# Collagen alpha-1(I) chain (Col1a1) in Mus musculus (entries 1 to 194 of 388)

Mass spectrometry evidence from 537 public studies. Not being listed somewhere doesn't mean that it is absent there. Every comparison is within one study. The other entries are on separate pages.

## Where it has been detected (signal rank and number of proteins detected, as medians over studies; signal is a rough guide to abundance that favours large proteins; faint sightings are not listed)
- back skin dermis: no. 1 of 1900 (1 study)
- ear dermis: no. 2 of 2000 (1 study)
- tendon: no. 3 of 2300 (3 studies, 2 to 12)
- periodontal ligament: no. 2 of 500 (1 study)
- humerus: no. 2 of 240 (1 study)
- subcutaneous white adipose tissue: no. 10 of 6100 (3 studies, 2 to 1600)
- paw skin: no. 12 of 6900 (2 studies, 8 to 16)
- skin fibroblasts: no. 11 of 5400 (1 study)
- cornea: no. 8 of 1000 (2 studies, 1 to 15)
- calvaria: no. 21 of 4600 (1 study)
- muscle-tendon junction: no. 19 of 3400 (1 study)
- flexor digitorum brevis muscle: no. 19 of 1700 (1 study)
- amniotic fluid: no. 11 of 530 (1 study)
- cornea (Mus musculus with Homo sapiens): no. 15 of 830 (1 study)
- lung fibroblasts: no. 50 of 7100 (1 study)
- skin: no. 34 of 2600 (4 studies, 1 to 88)
- ileum (Mus musculus with Schistosoma mansoni): no. 23 of 1100 (1 study)
- forepaw: no. 47 of 3500 (1 study)
- tibialis anterior muscle: no. 36 of 1900 (4 studies, 30 to 150)
- sciatic nerve: no. 62 of 5500 (6 studies, 4 to 380)
- gonadal adipose tissue: no. 68 of 6400 (1 study)
- TtT/GF cells: no. 39 of 2000 (1 study)
- gonadal white adipocytes: no. 78 of 7600 (1 study)
- bone marrow stromal cells: no. 26 of 800 (1 study)
- cecal submucosal edema: no. 42 of 2100 (1 study)
- muscle: no. 56 of 3500 (2 studies, 43 to 70)
- small mesenteric artery: no. 32 of 1100 (1 study)
- skeletal muscle: no. 62 of 3200 (16 studies, middle half 48 to 310)
- dorsal root ganglion: no. 99 of 7900 (3 studies, 26 to 2600)
- epididymal white adipose tissue: no. 84 of 5500 (4 studies, 15 to 1100)
- thoracic aorta: no. 76 of 4400 (2 studies, 9 to 140)
- tenocytes: no. 100 of 6200 (1 study)
- intestinal smooth muscle: no. 40 of 960 (1 study)
- adipose tissue: no. 100 of 6500 (1 study)
- lymph node fibroblastic reticular cells: no. 69 of 2800 (1 study)
- embryonic fibroblasts: no. 100 of 5000 (25 studies, middle half 50 to 290)
- jejunum: no. 110 of 5400 (3 studies, 98 to 260)
- circle of Willis: no. 93 of 4000 (1 study)
- stomach: no. 130 of 7700 (3 studies, 63 to 1500)
- aorta: no. 89 of 2800 (6 studies, 6 to 270)
- intestinal crypt (Paneth cell-enriched): no. 57 of 1000 (1 study)
- quadriceps muscle: no. 110 of 3100 (3 studies, 45 to 410)
- back skin: no. 120 of 3600 (1 study)
- middle cerebral artery: no. 65 of 1100 (1 study)
- ileum: no. 79 of 1600 (3 studies, 25 to 2500)
- MEF cells: no. 140 of 5100 (1 study)
- 3T3-L1 adipocytes: no. 110 of 3000 (1 study)
- skeletal muscle fibers: no. 82 of 1500 (3 studies, 34 to 680)
- nucleus pulposus: no. 150 of 4300 (1 study)
- calvarial osteoblasts: no. 160 of 4800 (1 study)
- forearm bone: no. 210 of 6400 (1 study)
- soleus muscle: no. 140 of 2700 (9 studies, middle half 10 to 190)
- large intestine: no. 230 of 7300 (1 study)
- pericytes: no. 190 of 5000 (1 study)
- superior mesenteric artery: no. 150 of 2400 (1 study)
- pelvis: no. 240 of 6100 (1 study)
- pancreatic ductal adenocarcinoma xenograft (Homo sapiens with Mus musculus): no. 180 of 2800 (1 study)
- cerebral microvessels: no. 160 of 2300 (1 study)
- intestine: no. 300 of 7600 (3 studies, 160 to 700)
- ovary: no. 290 of 6900 (2 studies, 130 to 460)
- femur: no. 220 of 3700 (2 studies, 5 to 440)
- glomerulus: no. 240 of 4100 (4 studies, 75 to 520)
- neural progenitor cells: no. 180 of 2400 (1 study)
- cochlea: no. 130 of 1300 (1 study)
- cardiac outflow tract: no. 300 of 6200 (1 study)
- gastrocnemius muscle: no. 190 of 2300 (8 studies, middle half 40 to 290)
- NIH-3T3 cells: no. 280 of 4600 (8 studies, middle half 200 to 380)
- oral lavage: no. 61 of 200 (1 study)
- ascites: no. 170 of 1500 (2 studies, 140 to 190)
- urine: no. 110 of 580 (5 studies, 96 to 420)
- tail tendon: no. 220 of 2300 (1 study)
- lacrimal gland: no. 180 of 1500 (1 study)
- pancreas: no. 420 of 7400 (2 studies, 390 to 440)
- cerebrospinal fluid: no. 170 of 1100 (7 studies, 57 to 380)
- sublingual gland: no. 330 of 3900 (1 study)
- CLU177 cells: no. 340 of 4100 (1 study)
- thymus: no. 470 of 7900 (2 studies, 410 to 540)
- bone marrow: no. 370 of 4400 (4 studies, 200 to 750)
- MC3T3 cells: no. 120 of 480 (1 study)
- right atrium: no. 450 of 5500 (2 studies, 130 to 780)
- synovial fluid: no. 270 of 2000 (1 study)
- aortic root: no. 310 of 2400 (1 study)
- testis: no. 440 of 4700 (8 studies, middle half 200 to 1400)
- triceps brachii muscle: no. 290 of 2000 (1 study)
- cecum: no. 440 of 4200 (1 study)
- Pfa1 embryonic fibroblasts: no. 310 of 1900 (1 study)
- corpus callosum: no. 520 of 4500 (1 study)
- colon: no. 450 of 3400 (11 studies, middle half 350 to 820)
- pulmonary artery smooth muscle cells: no. 370 of 2200 (1 study)
- subcutaneous adipose tissue: no. 620 of 6200 (2 studies, 81 to 1200)
- colon (Mus musculus with Citrobacter rodentium): no. 550 of 4700 (1 study)
- lung tumor: no. 570 of 5000 (2 studies, 130 to 1000)
- blood plasma: no. 210 of 630 (14 studies, middle half 170 to 280)
- small intestine: no. 670 of 6000 (2 studies, 340 to 1000)
- blood serum: no. 240 of 680 (4 studies, 140 to 310)
- Pfa1 cells: no. 580 of 4100 (1 study)
- submandibular gland: no. 570 of 3900 (1 study)
- right ventricle: no. 660 of 4800 (4 studies, 93 to 3000)
- lung: no. 680 of 5000 (19 studies, middle half 120 to 1800)
- heart left ventricle: no. 530 of 2900 (5 studies, 71 to 2400)
- peripheral nerve: no. 540 of 2900 (1 study)
- heart: no. 660 of 4100 (25 studies, middle half 410 to 1000)
- carotid artery: no. 180 of 300 (1 study)
- hepatocellular carcinoma tumor: no. 350 of 1100 (1 study)
- kidney: no. 810 of 5700 (21 studies, middle half 570 to 1500)
- brown adipose tissue: no. 720 of 4300 (11 studies, middle half 240 to 1200)
- diaphragm: no. 860 of 6100 (1 study)
- visceral adipose tissue: no. 910 of 6300 (2 studies, 120 to 1700)
- forebrain: no. 1000 of 7600 (1 study)
- AML cells: no. 890 of 5600 (1 study)
- left ventricle: no. 840 of 4700 (6 studies, 140 to 2900)
- aortic arch: no. 540 of 1900 (2 studies, 10 to 1100)
- Purkinje cells: no. 660 of 2600 (1 study)
- Hoxb8-FL cells: no. 660 of 2600 (1 study)
- intestinal villus: no. 420 of 1000 (1 study)
- E0771 cells: no. 1000 of 6000 (1 study)
- brain interstitial fluid: no. 310 of 510 (1 study)
- kidney abscess (Mus musculus with Staphylococcus aureus): no. 650 of 2100 (1 study)
- abscess interface (Mus musculus with Staphylococcus aureus): no. 670 of 2200 (1 study)
- granulosa cells: no. 830 of 3200 (1 study)
- spleen: no. 1300 of 8100 (7 studies, 430 to 4100)
- kidney tubules: no. 1200 of 6100 (2 studies, 1000 to 1300)
- kidney glomerulus: no. 1400 of 8800 (1 study)
- left atrium: no. 1100 of 5300 (2 studies, 160 to 2100)
- neuroblastoma tumor: no. 1400 of 8200 (2 studies)
- liver: no. 1100 of 5200 (66 studies, middle half 670 to 1700)
- intestinal dendritic cells: no. 390 of 580 (1 study)
- cultured microglia: no. 1400 of 7000 (1 study)
- bone marrow-derived macrophages: no. 1500 of 7800 (3 studies, 1200 to 3100)
- fibroblasts: no. 1400 of 6400 (2 studies, 7 to 2800)
- prostate: no. 1000 of 3100 (2 studies, 930 to 1100)
- NCU10K cells: no. 1100 of 3600 (1 study)
- reticulocytes: no. 910 of 2500 (1 study)
- saliva: no. 990 of 2700 (1 study)
- γδT17 cells: no. 1500 of 6100 (1 study)
- C2C12 myotubes: no. 1200 of 3800 (3 studies, 1100 to 2300)
- trachea: no. 690 of 1300 (1 study)
- pancreatic islets: no. 1500 of 5900 (5 studies, 670 to 3200)
- liver endothelial cells: no. 1300 of 4100 (1 study)
- brainstem: no. 1400 of 5000 (2 studies, 680 to 2100)
- kidney cortex: no. 850 of 1700 (1 study)
- cortico-hippocampal neurons: no. 1300 of 3800 (1 study)
- muscle stem cells: no. 1700 of 5900 (2 studies, 1400 to 2000)
- embryo head: no. 1900 of 7400 (1 study)
- CD4+ T cells: no. 1900 of 7200 (4 studies, 560 to 5300)
- spinal cord: no. 1300 of 3300 (5 studies, 240 to 1700)
- bronchoalveolar lavage fluid: no. 1000 of 1900 (2 studies, 410 to 1600)
- liver-recruited macrophages: no. 1600 of 4600 (1 study)
- peritoneal exudate cells: no. 1900 of 4700 (1 study)
- cerebral cortex: no. 2300 of 6800 (6 studies, 880 to 3200)
- splenic red pulp macrophages: no. 2200 of 6400 (1 study)
- cortex: no. 1500 of 2900 (2 studies, 800 to 2200)
- proximal colon: no. 2300 of 5900 (1 study)
- cardiomyocytes: no. 2300 of 5800 (2 studies, 1300 to 3300)
- distal colon: no. 2400 of 6000 (1 study)
- immortalized macrophages: no. 2200 of 4900 (1 study)
- hepatocytes: no. 1900 of 3600 (4 studies, 580 to 3500)
- preMegE bone marrow progenitors: no. 2000 of 4200 (1 study)
- heart infarct border zone: no. 1700 of 2900 (1 study)
- peritoneal mast cells: no. 2200 of 4700 (1 study)
- brain: no. 2500 of 6000 (19 studies, middle half 1700 to 2800)
- embryonic stem cells: no. 2500 of 5600 (4 studies, 1100 to 2700)
- Th17 cells: no. 2600 of 6000 (1 study)
- bone marrow neutrophils: no. 2000 of 3400 (1 study)
- hippocampal graft (Homo sapiens with Mus musculus): no. 3000 of 7600 (1 study)
- sperm: no. 2200 of 4200 (1 study)
- cancer-associated fibroblasts: no. 2600 of 5500 (1 study)
- primary myoblasts: no. 2700 of 6000 (1 study)
- pancreatic cancer organoids: no. 2600 of 5100 (1 study)
- prefrontal cortex: no. 2800 of 6200 (3 studies, 2800 to 3300)
- microglia: no. 2800 of 6000 (3 studies, 2100 to 3100)
- mammary xenograft tumor (Homo sapiens with Mus musculus): no. 3300 of 8100 (1 study)
- cortical neurons: no. 2900 of 6200 (2 studies, 2200 to 3600)
- hippocampus: no. 2600 of 4700 (16 studies, middle half 1700 to 3100)
- alveolar type 2 cells: no. 2400 of 3700 (1 study)
- olfactory bulb: no. 2700 of 4800 (2 studies, 1900 to 3500)
- cerebellum: no. 2900 of 5700 (6 studies, 1300 to 4100)
- preCFU-E bone marrow progenitors: no. 2600 of 4400 (1 study)
- hypothalamus: no. 3300 of 6700 (2 studies, 2700 to 4000)
- bone marrow pro/pre-B cells: no. 2700 of 4200 (1 study)
- preosteoclasts: no. 3100 of 5600 (1 study)
- thalamus: no. 3900 of 8800 (1 study)
- head: no. 3300 of 5800 (1 study)
- spermatocytes: no. 3600 of 7000 (1 study)
- activated CD4+ T cells: no. 3100 of 4800 (1 study)
- astrocytes: no. 3600 of 6200 (1 study)
- pancreatic epithelial cells: no. 3300 of 5400 (1 study)
- CD8+ T cells: no. 3800 of 6900 (4 studies, 3400 to 4400)
- spinal cord stem cell cultures: no. 4300 of 7700 (1 study)
- glomeruli: no. 5200 of 9700 (1 study)
- spermatogonia: no. 4800 of 7300 (1 study)
- striatum: no. 5400 of 8800 (1 study)

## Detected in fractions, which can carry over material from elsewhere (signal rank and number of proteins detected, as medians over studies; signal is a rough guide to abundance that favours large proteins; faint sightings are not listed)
- pancreas, extracellular matrix-enriched fraction: no. 1 of 1200 (1 study)
- tail tendon, high salt/SDS extract: no. 1 of 1100 (1 study)